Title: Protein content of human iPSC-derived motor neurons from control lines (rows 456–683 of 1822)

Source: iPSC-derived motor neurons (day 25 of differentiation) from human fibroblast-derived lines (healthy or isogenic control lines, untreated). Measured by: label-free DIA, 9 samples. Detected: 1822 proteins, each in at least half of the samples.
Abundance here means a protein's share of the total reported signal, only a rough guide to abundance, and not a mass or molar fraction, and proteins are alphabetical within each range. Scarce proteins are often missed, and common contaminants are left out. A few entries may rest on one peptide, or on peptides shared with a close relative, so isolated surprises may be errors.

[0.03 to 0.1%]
gene name	protein name
AK1	Adenylate kinase isoenzyme 1
CDC42	Cell division control protein 42 homolog
DSTN	Destrin
SF3A1	Splicing factor 3A subunit 1
SND1	Staphylococcal nuclease domain-containing protein 1
SNU13	Ribonucloprotein

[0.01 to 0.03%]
symbol	protein name
ACOT7	Cytosolic acyl coenzyme A thioester hydrolase
ACP1	Low molecular weight phosphotyrosine protein phosphatase
AK2	Adenylate kinase 2, mitochondrial
ALYREF	THO complex subunit 4
ANP32E	Acidic leucine-rich nuclear phosphoprotein 32 family member E
API5	Apoptosis inhibitor 5
ARF4	ADP-ribosylation factor 4
ARF5	ADP-ribosylation factor 5
ARL3	ADP-ribosylation factor-like protein 3
ATP2A2	Sarcoplasmic/endoplasmic reticulum calcium ATPase 2
ATP5F1C	ATP synthase F(1) complex subunit gamma, mitochondrial
ATP5F1D	ATP synthase F(1) complex subunit delta, mitochondrial
ATP5IF1	ATPase inhibitor, mitochondrial
ATP5ME	ATP synthase F(0) complex subunit e, mitochondrial
ATP5PB	ATP synthase peripheral stalk subunit b, mitochondrial
ATP5PF	ATP synthase peripheral stalk subunit F6, mitochondrial
ATP6V1B2	V-type proton ATPase subunit B, brain isoform
ATP6V1E1	V-type proton ATPase subunit E 1
BCAP31	B-cell receptor-associated protein 31
BCLAF1	Bcl-2-associated transcription factor 1
BTF3L4	Transcription factor BTF3 homolog 4
C21orf33	Glutamine amidotransferase-like class 1 domain-containing protein 3B, mitochondrial
CARHSP1	Calcium-regulated heat-stable protein 1
CBX1	Chromobox 1
CCAR2	Cell cycle and apoptosis regulator protein 2
CDC37	Hsp90 co-chaperone Cdc37
CENPV	Centromere protein V
CEP170	Centrosomal protein of 170 kDa
CLIC4	Chloride intracellular channel protein 4
CNPY2	Protein canopy homolog 2
COX4I1	Cytochrome c oxidase subunit 4 isoform 1, mitochondrial
CRIP2	Cysteine-rich protein 2
CSNK2B	Casein kinase II subunit beta
CTBP1	C-terminal-binding protein 1
CUTA	Protein CutA
DARS1	Aspartate--tRNA ligase, cytoplasmic
DBNL	Drebrin-like protein
DCLK1	Serine/threonine-protein kinase DCLK1
DCTN1	Dynactin subunit 1
DDOST	Dolichyl-diphosphooligosaccharide--protein glycosyltransferase 48 kDa subunit
DDX3X	ATP-dependent RNA helicase DDX3X
DDX6	Probable ATP-dependent RNA helicase DDX6
DHX15	ATP-dependent RNA helicase DHX15
DLD	Dihydrolipoyl dehydrogenase
DLST	Dihydrolipoyllysine-residue succinyltransferase component of 2-oxoglutarate dehydrogenase complex, mitochondrial
DNAJC8	DnaJ homolog subfamily C member 8
DNM1L	Dynamin-1-like protein
DYNC1LI1	Cytoplasmic dynein 1 light intermediate chain 1
DYNLRB1	Dynein light chain roadblock-type 1
EIF2S1	Eukaryotic translation initiation factor 2 subunit 1
EIF2S3	Eukaryotic translation initiation factor 2 subunit 3
EIF3A	Eukaryotic translation initiation factor 3 subunit A
EIF4B	Eukaryotic translation initiation factor 4B
EIF5	Eukaryotic translation initiation factor 5
ELOB	Elongin-B
ERP44	Endoplasmic reticulum resident protein 44
ESD	Esterase D/formylglutathione hydrolase, isoform CRA_c
ETFB	Electron transfer flavoprotein subunit beta
FABP7	Fatty acid-binding protein, brain
FARSB	Phenylalanine--tRNA ligase beta subunit
FDFT1	Squalene synthase
G3BP1	Ras GTPase-activating protein-binding protein 1
GAA	Lysosomal alpha-glucosidase
GLRX3	Glutaredoxin-3
GNS	N-acetylglucosamine-6-sulfatase
GOT1	Aspartate aminotransferase, cytoplasmic
GRHPR	Glyoxylate reductase/hydroxypyruvate reductase
GTF2I	General transcription factor II-I
H3BNC9	Cytoplasmic polyadenylation element-binding protein 1
HADHA	Trifunctional enzyme subunit alpha, mitochondrial
HCFC1	Host cell factor 1
HDGFL3	Hepatoma-derived growth factor-related protein 3
HMGA2	High mobility group protein HMGI-C
HMGN2	Non-histone chromosomal protein HMG-17
HNRNPUL1	Heterogeneous nuclear ribonucleoprotein U-like protein 1
HSP90AB4P	Putative heat shock protein HSP 90-beta 4
HSPH1	Heat shock protein 105 kDa
IARS1	Isoleucine--tRNA ligase, cytoplasmic
IGF2BP2	Insulin-like growth factor 2 mRNA-binding protein 2
IPO5	Importin-5
ITGB1	Integrin beta-1
KIF5B	Kinesin-1 heavy chain
KLHL4	Kelch-like protein 4
KTN1	Kinectin
LAP3	Cytosol aminopeptidase
LASP1	LIM and SH3 domain protein 1
LETM1	Mitochondrial proton/calcium exchanger protein
LMAN1	Protein ERGIC-53
LRRC47	Leucine-rich repeat-containing protein 47
LSM8	U6 snRNA-associated Sm-like protein LSm8
LSS	Lanosterol synthase
LUC7L2	Putative RNA-binding protein Luc7-like 2
MAP1LC3B	Microtubule-associated protein 1 light chain 3 beta
MAPRE2	Microtubule-associated protein RP/EB family member 2
MARS1	Methionine--tRNA ligase, cytoplasmic
MTHFD1	C-1-tetrahydrofolate synthase, cytoplasmic
MTPN	Myotrophin
NACA	Nascent polypeptide-associated complex subunit alpha
NAMPT	Nicotinamide phosphoribosyltransferase
NAPA	Alpha-soluble NSF attachment protein
NARS1	Asparagine--tRNA ligase, cytoplasmic
NCSTN	Nicastrin
NEDD8	Ubiquitin-like protein NEDD8
NSF	Vesicle-fusing ATPase
NUCB1	Nucleobindin-1
NUDC	Nuclear migration protein nudC
OPA1	Dynamin-like GTPase OPA1, mitochondrial
PDCD5	Programmed cell death protein 5
PDHB	Pyruvate dehydrogenase E1 component subunit beta, mitochondrial
PEA15	Astrocytic phosphoprotein PEA-15
PFAS	Phosphoribosylformylglycinamidine synthase
PFDN2	Prefoldin subunit 2
PFDN5	Prefoldin subunit 5
PFDN6	Prefoldin subunit 6
PFKM	ATP-dependent 6-phosphofructokinase, muscle type
PFN2	Profilin-2
PGLS	6-phosphogluconolactonase
PHPT1	14 kDa phosphohistidine phosphatase
PLBD2	Putative phospholipase B-like 2
PLD3	5'-3' exonuclease PLD3
POR	NADPH--cytochrome P450 reductase
PPP1CB	Serine/threonine-protein phosphatase PP1-beta catalytic subunit
PRDX4	Peroxiredoxin-4
PRMT1	Protein arginine N-methyltransferase 1
PRPF19	Pre-mRNA-processing factor 19
PRPF8	Pre-mRNA-processing-splicing factor 8
PRPS1	Ribose-phosphate pyrophosphokinase 1
PRXL2A	Peroxiredoxin-like 2A
PSMA2	Proteasome subunit alpha type-2
PSMA3	Proteasome subunit alpha type-3
PSMA6	Proteasome subunit alpha type-6
PSMB1	Proteasome subunit beta type-1
PSMB7	Proteasome subunit beta type-7
PSMC5	26S proteasome regulatory subunit 8
PSMD13	26S proteasome non-ATPase regulatory subunit 13
PSMD3	26S proteasome non-ATPase regulatory subunit 3
PSMD6	26S proteasome non-ATPase regulatory subunit 6
PSMD7	26S proteasome non-ATPase regulatory subunit 7
PSME1	Proteasome activator complex subunit 1
PTBP2	Polypyrimidine tract-binding protein 2
PYGB	Glycogen phosphorylase, brain form
RAB14	Ras-related protein Rab-14
RAB2A	Ras-related protein Rab-2A
RAB3A	Ras-related protein Rab-3A
RAC1	Ras-related C3 botulinum toxin substrate 1
RBM3	RNA-binding protein 3
RBM4	RNA-binding protein 4
RHOA	Transforming protein RhoA
RNH1	Ribonuclease inhibitor
RPL10	Large ribosomal subunit protein uL16
RPL11	60S ribosomal protein L11
RPL13	Large ribosomal subunit protein eL13
RPL13A	Large ribosomal subunit protein uL13
RPL18	60S ribosomal protein L18
RPL22	Large ribosomal subunit protein eL22
RPL23	Large ribosomal subunit protein uL14
RPL23A	60S ribosomal protein L23a
RPL24	Large ribosomal subunit protein eL24
RPL27	Large ribosomal subunit protein eL27
RPL27A	60S ribosomal protein L27a
RPL34	Large ribosomal subunit protein eL34
RPL9	Large ribosomal subunit protein uL6
RPN2	Dolichyl-diphosphooligosaccharide--protein glycosyltransferase subunit 2
RPS15A	Small ribosomal subunit protein uS8
RPS16	Small ribosomal subunit protein uS9
RPS6	Small ribosomal subunit protein eS6
RPS7	Small ribosomal subunit protein eS7
RTN3	Reticulon-3
RUVBL2	RuvB-like 2
SAE1	SUMO-activating enzyme subunit 1
SEPTIN11	Septin-11
SEPTIN2	Septin-2
SEPTIN3	Neuronal-specific septin-3
SEPTIN9	Septin-9
SF3A3	Splicing factor 3A subunit 3
SF3B1	Splicing factor 3B subunit 1
SF3B3	Splicing factor 3B subunit 3
SH3BGRL3	SH3 domain-binding glutamic acid-rich-like protein 3
SMS	Spermine synthase
SNRNP200	U5 small nuclear ribonucleoprotein 200 kDa helicase
SNRNP70	U1 small nuclear ribonucleoprotein 70 kDa
SNRPA	U1 small nuclear ribonucleoprotein A
SNRPA1	U2 small nuclear ribonucleoprotein A'
SNX12	Sorting nexin-12
SRSF10	Serine/arginine-rich splicing factor 10
SRSF5	Serine/arginine-rich splicing factor 5
SSRP1	FACT complex subunit SSRP1
STOML2	Stomatin-like protein 2, mitochondrial
STX12	Syntaxin-12
STX7	Syntaxin-7
SUPT16H	FACT complex subunit SPT16
TARDBP	TAR DNA-binding protein 43
TFAM	Transcription factor A, mitochondrial
THRAP3	Thyroid hormone receptor-associated protein 3
TMED10	Transmembrane emp24 domain-containing protein 10
TMED9	Transmembrane emp24 domain-containing protein 9
TNPO1	Transportin-1
TOP1	DNA topoisomerase 1
TOP2B	DNA topoisomerase 2-beta
TPPP3	Tubulin polymerization-promoting protein family member 3
TPR	Nucleoprotein TPR
TPT1	Translationally-controlled tumor protein
TRAP1	Heat shock protein 75 kDa, mitochondrial
TXNDC17	Thioredoxin domain-containing protein 17
TXNDC5	Thioredoxin domain-containing protein 5
TXNL1	Thioredoxin-like protein 1
U2AF1	Splicing factor U2AF 35 kDa subunit
U2AF2	Splicing factor U2AF 65 kDa subunit
UBE2I	SUMO-conjugating enzyme UBC9
UBE2L3	Ubiquitin-conjugating enzyme E2 L3
UBE2M	NEDD8-conjugating enzyme Ubc12
UGGT1	UDP-glucose:glycoprotein glucosyltransferase 1
UQCRB	Cytochrome b-c1 complex subunit 7
UQCRFS1	Cytochrome b-c1 complex subunit Rieske, mitochondrial
USP14	Ubiquitin carboxyl-terminal hydrolase 14
VAMP2	Vesicle-associated membrane protein 2
VARS1	Valine--tRNA ligase
VCL	Vinculin
VDAC3	Non-selective voltage-gated ion channel VDAC3
VPS35	Vacuolar protein sorting-associated protein 35
WDR1	WD repeat-containing protein 1
XPO1	Exportin-1